# Homo sapiens WDR55 – WD repeat-containing protein 55 [Q9H6Y2] (entries 1 to 238 of 476)

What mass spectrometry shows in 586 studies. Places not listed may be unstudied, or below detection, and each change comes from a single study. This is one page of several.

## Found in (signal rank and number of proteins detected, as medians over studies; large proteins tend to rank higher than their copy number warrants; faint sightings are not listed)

• OE19 cells | #580 of 3200 (1 study)
• LS174T cells | #950 of 6000 (1 study)
• VL-17A cells | #1200 of 6100 (1 study)
• 1321N1 cells | #1600 of 11000 (1 study)
• cultured cancer cells | #1700 of 8300 (1 study)
• NCI-H2030 cells | #1600 of 5600 (2 studies, 1300 to 1900)
• Huh7 cells (Homo sapiens with MERS coronavirus) | #1800 of 6900 (1 study)
• SK-MEL-28 cells | #2300 of 11000 (1 study)
• SK-MEL-2 cells | #1800 of 6600 (1 study)
• SK-BR-3 cells | #1700 of 5600 (3 studies, 1000 to 1900)
• MNT-1 cells | #1700 of 5800 (2 studies, 1500 to 2000)
• prostate tumor orthograft (Homo sapiens with Mus musculus) | #1200 of 2700 (1 study)
• A549-ACE2 cells (Homo sapiens with Severe acute respiratory syndrome-related coronavirus) | #1800 of 5700 (1 study)
• MUTZ-3 cells | #1600 of 4200 (1 study)
• RKO cells | #1800 of 5200 (9 studies, middle half 1700 to 2900)
• pancreatic cancer cells | #1900 of 6300 (3 studies, 1300 to 2100)
• Kasumi-1 cells | #1800 of 5200 (2 studies, 1200 to 2400)
• PLB-985 cells | #1900 of 5900 (1 study)
• LNCaP cells | #2100 of 6400 (4 studies, 1700 to 2300)
• SK-MEL-147 cells | #2300 of 8000 (1 study)
• 451Lu cells | #1600 of 4000 (1 study)
• JHOC-5 cells | #2200 of 6900 (2 studies, 950 to 3400)
• T47D cells | #1900 of 5200 (6 studies, 1300 to 2600)
• KYSE-270 cells | #2400 of 8300 (1 study)
• cultured adipocytes | #2100 of 6000 (1 study)
• A431 cells | #2400 of 8000 (2 studies, 2300 to 2500)
• OE33 cells | #1900 of 4600 (2 studies, 1500 to 2200)
• hESC-derived organoids | #2300 of 7200 (1 study)
• SW480 and SW620 cells | #1700 of 3700 (1 study)
• OV81.2 cells | #2400 of 7200 (1 study)
• liver sinusoidal endothelial cells | #2400 of 6800 (1 study)
• CuFi-5 cells | #1700 of 3700 (1 study)
• mature monocyte-derived dendritic cells | #1800 of 3800 (1 study)
• TIG-3 cells | #2400 of 6700 (1 study)
• NCI-H1975 cells | #2700 of 7900 (1 study)
• KM12C cells | #2500 of 6800 (1 study)
• MelJuSo cells | #2400 of 6700 (1 study)
• A549-ACE2 cells | #2300 of 5700 (3 studies, 1900 to 3300)
• JeKo-1 cells | #2200 of 5500 (1 study)
• A549-ACE2 cells (Homo sapiens with Severe acute respiratory syndrome coronavirus 2) | #2300 of 5700 (3 studies, 1800 to 3300)
• LS1034 cells | #2700 of 7900 (1 study)
• cultured breast cell line | #2500 of 6900 (1 study)
• HL-60 cells | #2300 of 5500 (4 studies, 1500 to 2600)
• Calu-3 cells | #2700 of 7400 (2 studies, 2400 to 2900)
• A-498 cells | #2700 of 7400 (1 study)
• U-87 MG cells | #2700 of 7900 (2 studies, 2600 to 2900)
• EGI-1 cells | #2400 of 5800 (1 study)
• SK-HEP-1 cells | #1900 of 3600 (1 study)
• vertebra bone marrow | #2300 of 5400 (1 study)
• A549-hACE2 cells (Homo sapiens with Severe acute respiratory syndrome coronavirus 2) | #2600 of 6700 (1 study)
• SW480 cells | #2700 of 7400 (6 studies, 1600 to 4100)
• cancer cell lines | #2600 of 6900 (2 studies, 960 to 4300)
• Huh7 cells (Homo sapiens with Severe acute respiratory syndrome coronavirus 2) | #2400 of 5900 (2 studies, 1600 to 3300)
• melanoma cells | #2700 of 7400 (1 study)
• A549-hACE2 cells | #2600 of 6700 (1 study)
• HCCLM3 cells | #2500 of 5800 (1 study)
• mature monocyte-derived dendritic cells (Homo sapiens with human herpesvirus 2) | #2000 of 3800 (1 study)
• lymphoma cell lines | #3100 of 9100 (1 study)
• Huh7 cells (Homo sapiens with SARS coronavirus) | #2600 of 6500 (1 study)
• MCF10A cells | #2700 of 6800 (6 studies, 2000 to 4000)
• A2780 cells | #2900 of 7600 (2 studies, 2600 to 3200)
• HaCaT cells | #2500 of 5800 (5 studies, 1200 to 3100)
• SIG-M5 cells | #2500 of 5800 (1 study)
• Ramos cells | #2500 of 5500 (4 studies, 2300 to 2600)
• colorectal tumor | #3400 of 10000 (1 study)
• BeWo b30 cells | #2100 of 4000 (1 study)
• OCI-AML3 cells | #2400 of 5200 (2 studies, 2100 to 2800)
• SCC-25 cells | #1900 of 3300 (1 study)
• pericytes (Homo sapiens with Severe acute respiratory syndrome coronavirus 2) | #2700 of 6500 (1 study)
• SW1463 cells | #3100 of 8600 (1 study)
• HBEC3-KT cells | #2300 of 4600 (1 study)
• H1299 cells | #2900 of 7300 (3 studies, 2800 to 4000)
• H460 cells | #2400 of 4800 (2 studies, 1400 to 3300)
• SU.86.86 cells | #3100 of 7900 (1 study)
• HSC-6 cells | #2000 of 3200 (1 study)
• UM-UC-3 cells | #2500 of 5200 (1 study)
• BT-549 cells | #2700 of 5900 (4 studies, 2300 to 3700)
• pericytes (Homo sapiens with Human immunodeficiency virus 1 with Severe acute respiratory syndrome coronavirus 2) | #2800 of 6500 (1 study)
• BJ-5ta cells | #2800 of 6400 (1 study)
• OCI-AML5 cells | #2700 of 5900 (1 study)
• HCT116 cells | #2700 of 6000 (24 studies, middle half 2300 to 3300)
• 293T cells | #3000 of 7600 (1 study)
• BLM cells | #3100 of 7700 (1 study)
• GAMG cells | #2900 of 7000 (2 studies, 1900 to 4000)
• MCF-7 cells | #2900 of 6600 (17 studies, middle half 2600 to 3500)
• OCI-AML2 cells | #2600 of 5200 (2 studies, 2500 to 2600)
• naive pluripotent stem cells | #2300 of 4300 (1 study)
• colon cancer cells | #2800 of 6100 (1 study)
• HMC3 cells | #3200 of 8100 (2 studies, 2400 to 3900)
• EOL-1 cells | #2700 of 5900 (1 study)
• Caco-2 cells | #2600 of 5200 (5 studies, 1800 to 4300)
• A431/CCKBR cells | #2100 of 3500 (1 study)
• imBMEP-A cells | #2100 of 3500 (1 study)
• LS180 cells | #3700 of 11000 (1 study)
• A549 cells | #2900 of 6500 (24 studies, middle half 2400 to 3200)
• skin organoid epidermis | #3000 of 7100 (1 study)
• U937 cells | #2800 of 6100 (4 studies, 2300 to 3400)
• IMR-90 cells | #3100 of 7500 (1 study)
• pericytes | #2900 of 6500 (1 study)
• foreskin fibroblasts | #3100 of 7200 (1 study)
• HaCaT cells (Homo sapiens with Human alphaherpesvirus 1) | #2800 of 5800 (1 study)
• hematopoietic stem cells | #2100 of 3500 (1 study)
• U251 cells | #3000 of 6600 (2 studies, 2800 to 3100)
• colon organoids | #3100 of 7500 (1 study)
• T-REx-293 cells | #3400 of 8900 (1 study)
• Calu-3 cells (Homo sapiens with Severe acute respiratory syndrome coronavirus 2) | #3100 of 7400 (3 studies, 2500 to 3200)
• 1BR3-hTERT cells | #3100 of 7400 (1 study)
• A549 cells (Homo sapiens with Influenza A virus) | #3100 of 7100 (4 studies, 2700 to 3500)
• K029A cells | #3000 of 6600 (1 study)
• exocrine pancreas | #3000 of 6700 (1 study)
• choroid plexus organoids | #2900 of 6300 (1 study)
• pluripotent stem cells | #2800 of 5600 (1 study)
• 293T cells (Homo sapiens with Severe acute respiratory syndrome coronavirus 2) | #3200 of 7600 (1 study)
• Huh7 cells | #3200 of 7400 (9 studies, middle half 2900 to 3400)
• A375 cells | #2900 of 6000 (12 studies, middle half 2700 to 3100)
• SW620 cells | #3000 of 6800 (3 studies, 2900 to 3200)
• T24 cells | #2400 of 4400 (4 studies, 800 to 4500)
• KM12SM cells | #3000 of 6700 (1 study)
• limbal epithelial stem cells | #2400 of 4100 (1 study)
• NCI-H292 cells | #2900 of 6000 (1 study)
• T cells | #2700 of 5100 (3 studies, 2400 to 3600)
• THP-1 cells | #2900 of 6000 (9 studies, middle half 2700 to 3300)
• renal proximal tubular epithelial cells | #3200 of 7500 (1 study)
• renal proximal tubular epithelial cells (Homo sapiens with BK polyomavirus) | #3200 of 7500 (1 study)
• SKM-1 cells | #2900 of 6000 (1 study)
• MV4-11 cells | #3100 of 6700 (5 studies, 2500 to 3800)
• OV231 cells | #3200 of 7200 (1 study)
• MDA-MB-231 cells | #2900 of 5900 (17 studies, middle half 2500 to 3300)
• MIA PaCa-2 cells | #2900 of 6100 (8 studies, middle half 2700 to 3400)
• trophectoderm-like cells | #3500 of 8600 (1 study)
• HepG2 cells | #3000 of 6400 (18 studies, middle half 2500 to 3400)
• DLD-1 cells | #2500 of 4200 (8 studies, middle half 2000 to 2700)
• MM.1S cells | #3000 of 6400 (6 studies, 2500 to 4200)
• A549 cells (Homo sapiens with Severe acute respiratory syndrome coronavirus 2) | #2600 of 4500 (3 studies, 2000 to 2900)
• MM6 cells | #2900 of 5900 (1 study)
• HT-29 cells | #3500 of 8300 (4 studies, 3100 to 4200)
• AsPC-1 cells | #2800 of 5300 (2 studies, 2000 to 3600)
• proximal tubular epithelial cells | #3000 of 6400 (1 study)
• placenta barrier model | #3200 of 7000 (1 study)
• THP-1 macrophages (Homo sapiens with Vaccinia virus) | #3300 of 7200 (1 study)
• MOLM-13 cells | #2900 of 5800 (3 studies, 1100 to 4000)
• Mono-Mac-6 cells | #3000 of 6000 (1 study)
• KM12 cells | #3100 of 6700 (1 study)
• RERF-LC-KJ cells | #2200 of 3300 (1 study)
• PSN1 cells | #3600 of 8900 (1 study)
• MDA-MB-231-LM2 cells | #2900 of 5600 (1 study)
• mobilized peripheral blood CD34+ cells | #3500 of 8300 (1 study)
• THP-1 cells (Homo sapiens with Semliki Forest virus) | #2700 of 4900 (1 study)
• HUVEC-CS cells | #3000 of 5900 (1 study)
• HFF-1 cells | #3000 of 6000 (2 studies, 2100 to 3900)
• CD4+ T cells | #3400 of 7700 (2 studies, 3100 to 3700)
• A549 cells (Homo sapiens with Simian adenovirus Y25 with Severe acute respiratory syndrome coronavirus 2) | #3100 of 6400 (1 study)
• A549 cells (Homo sapiens with Influenza B virus) | #2800 of 5300 (1 study)
• MFM223 and MDA-MB-231 cells | #3200 of 6900 (1 study)
• MDA-MB-468 cells | #4000 of 11000 (1 study)
• AML cells | #3000 of 6000 (3 studies, 2600 to 3300)
• U1 cells (Homo sapiens with Human immunodeficiency virus 1) | #3100 of 6400 (1 study)
• 22Rv1 cells | #3100 of 6300 (4 studies, 2800 to 3700)
• Caco-2 cells (Homo sapiens with Severe acute respiratory syndrome coronavirus 2) | #2800 of 5100 (4 studies, 1000 to 3200)
• LM2 cells | #3400 of 7400 (1 study)
• SD-1 cells | #3000 of 5700 (1 study)
• keratinocytes | #2800 of 4900 (1 study)
• fibroblasts (Homo sapiens with Human betaherpesvirus 5) | #3300 of 6900 (1 study)
• DAOY cells | #3300 of 7000 (1 study)
• K562 cells | #3100 of 6200 (20 studies, middle half 2600 to 3600)
• Flp-In T-REx 293 cells | #3600 of 8300 (1 study)
• DU145 cells | #3100 of 6200 (2 studies, 2700 to 3500)
• H4 cells | #2800 of 5100 (1 study)
• HFFF2 cells (Homo sapiens with Human betaherpesvirus 5) | #3300 of 6800 (1 study)
• HMy2.C1R cells | #3500 of 7700 (1 study)
• U2OS cells | #3300 of 6700 (11 studies, middle half 2600 to 3600)
• SK-N-BE(2) cells (Homo sapiens with Human alphaherpesvirus 3) | #3000 of 5600 (1 study)
• SK-N-SH cells (Homo sapiens with Severe acute respiratory syndrome coronavirus 2) | #2700 of 4600 (1 study)
• AC16 cells (Homo sapiens with Severe acute respiratory syndrome coronavirus 2) | #2600 of 4400 (1 study)
• Panc-1 cells | #3400 of 7200 (4 studies, 3000 to 4100)
• bladder cancer cell lines | #2800 of 4900 (1 study)
• prostate cancer organoids | #3400 of 7100 (1 study)
• HPAF-II cells | #2800 of 4900 (1 study)
• HEL92.1.7 cells | #3100 of 5800 (1 study)
• OVCAR-3 cells | #3700 of 8700 (2 studies, 3500 to 4000)
• BT40 cells | #2700 of 4600 (1 study)
• leukemic stem/progenitor cells | #3600 of 7800 (1 study)
• cholangiocytes | #3500 of 7500 (1 study)
• HPNE cells | #2900 of 4900 (1 study)
• UT-7 cells | #3100 of 5900 (1 study)
• iPSC-derived myoblasts | #3100 of 5700 (1 study)
• HEK293 cells | #3400 of 7100 (29 studies, middle half 2900 to 3900)
• HEK293T cells (Homo sapiens with Severe acute respiratory syndrome coronavirus 2) | #3000 of 5200 (1 study)
• EA.hy926 cells | #3600 of 7900 (2 studies, 3600 to 3700)
• tumor pericytes | #3100 of 5600 (1 study)
• bronchial epithelial cells (Homo sapiens with Severe acute respiratory syndrome-related coronavirus) | #3000 of 5400 (1 study)
• A375R cells | #3100 of 5600 (1 study)
• dermal microvascular endothelial cells | #3400 of 6700 (2 studies, 3000 to 3800)
• stem cell-derived islets | #2800 of 4700 (1 study)
• NCI-H660 cells | #4000 of 9500 (1 study)
• fibroblasts (Homo sapiens with human cytomegalovirus) | #3400 of 6600 (1 study)
• fibroblasts (Homo sapiens with Murine respirovirus) | #3500 of 7300 (1 study)
• iPSC-derived cardiomyocytes | #3900 of 8600 (2 studies, 2800 to 4900)
• RS4;11 cells | #3200 of 5800 (1 study)
• PC-3 cells | #3500 of 7200 (6 studies, 2700 to 4200)
• gastric cancer cell lines | #3600 of 7500 (1 study)
• bronchial epithelial cells (Homo sapiens with Severe acute respiratory syndrome coronavirus 2) | #3100 of 5400 (1 study)
• monocyte-derived macrophages | #3200 of 5700 (3 studies, 2900 to 3900)
• fibroblasts | #3500 of 7000 (4 studies, 3200 to 4000)
• DKFZ-BT40 cells | #3200 of 5600 (1 study)
• cervical squamous cell carcinoma cells | #3400 of 6300 (1 study)
• bronchial epithelial cells | #3100 of 5500 (1 study)
• HEL cells | #3100 of 5500 (1 study)
• mammary epithelial and breast cancer cell lines | #2800 of 4300 (1 study)
• HT-1080 cells | #3900 of 8200 (3 studies, 3100 to 4200)
• NCI-H23 cells | #3300 of 6100 (2 studies, 1600 to 5000)
• GP2d cells | #3400 of 6200 (1 study)
• OVSAHO cells | #3000 of 5000 (1 study)
• ME-1 cells | #3300 of 5800 (1 study)
• MEG-01 cells | #3700 of 7300 (2 studies, 3200 to 4200)
• mesenchymal stem cells | #3600 of 6900 (2 studies, 3100 to 4000)
• lung adenocarcinoma cells | #3600 of 7100 (2 studies, 2000 to 5300)
• LM3 cells | #3100 of 5300 (1 study)
• prostate cancer cells | #4000 of 8400 (2 studies, 3700 to 4200)
• acute myeloid leukemia cells | #2800 of 4300 (1 study)
• A549 cells (Homo sapiens with Human adenovirus C serotype 5) | #3300 of 5600 (1 study)
• MCF7 and T47D cells | #3700 of 7400 (1 study)
• blastocyst | #3300 of 5800 (1 study)
• CaOV3 cells | #3100 of 5000 (1 study)
• TT cells | #3900 of 8100 (1 study)
• LP-1 cells | #4000 of 8100 (1 study)
• breast tumor | #3000 of 4600 (1 study)
• RCC4 cells | #3500 of 6300 (1 study)
• skin fibroblasts | #3800 of 7300 (2 studies, 2400 to 5100)
• SNU-C5 cells (Homo sapiens with Escherichia coli) | #4200 of 9100 (1 study)
• peripheral blood mononuclear cells | #3600 of 6600 (1 study)
• dermal fibroblasts | #3800 of 7500 (2 studies, 3100 to 4600)
• pelvis bone marrow | #3300 of 5500 (1 study)
• RPE-1 cells | #3000 of 4600 (1 study)
• Hs 578T cells | #3300 of 5600 (2 studies, 3300 to 3400)
• granulosa cells | #3400 of 5700 (1 study)
• THP-1 macrophages | #3300 of 5600 (3 studies, 3200 to 3700)
• SK-MEL-239 cells | #3100 of 4700 (1 study)